## Rattus norvegicus Camk1d – calcium/calmodulin-dependent protein kinase

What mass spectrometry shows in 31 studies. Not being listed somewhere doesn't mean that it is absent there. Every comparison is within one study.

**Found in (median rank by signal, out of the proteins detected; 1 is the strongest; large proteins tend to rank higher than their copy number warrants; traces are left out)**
  hippocampus: no. 720 of 4200 (10 studies, middle half 660 to 830)
  medial prefrontal cortex: no. 770 of 4500 (1 study)
  spinal cord: no. 1100 of 6700 (2 studies, 750 to 1500)
  neocortex: no. 940 of 3300 (1 study)
  medial amygdala: no. 1100 of 4500 (1 study)
  nucleus accumbens: no. 1300 of 5900 (2 studies, 640 to 2000)
  frontal cortex: no. 1400 of 5800 (2 studies)
  visual cortex: no. 980 of 1900 (1 study)
  brain: no. 1300 of 3300 (5 studies, 930 to 2400)
  cerebral cortex: no. 1500 of 3900 (1 study)
  trigeminal ganglion: no. 1900 of 4800 (1 study)
  thymus: no. 2200 of 3800 (1 study)
  left atrium: no. 2900 of 5600 (1 study)
  right atrium: no. 3000 of 5700 (1 study)
  cerebellar white matter: no. 3100 of 4900 (1 study)
  bone marrow mesenchymal stromal cells: no. 3900 of 7300 (1 study)
  cerebellum molecular layer: no. 3400 of 5100 (1 study)
  neurointermediate lobe of pituitary: no. 4100 of 7400 (2 studies, 3900 to 4400)

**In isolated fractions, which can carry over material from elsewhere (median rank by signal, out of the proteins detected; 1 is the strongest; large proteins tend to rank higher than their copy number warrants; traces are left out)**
  frontal cortex, synaptosomes: no. 1400 of 6700 (1 study)
  hippocampus, synaptoneurosomes: no. 1100 of 3800 (1 study)

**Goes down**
  NHE6 knockout vs wild type [hippocampus of 8.5-month-old male rats]: 1.5-fold (n=7)

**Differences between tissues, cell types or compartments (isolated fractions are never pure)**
  brain vs liver [Rattus norvegicus]: quantified only in brain (n=3)
  left atrium vs left ventricle [heart tissue of rats]: quantified only in left atrium (n=3)
  right atrium vs right ventricle [heart tissue of rats]: quantified only in right atrium (n=3)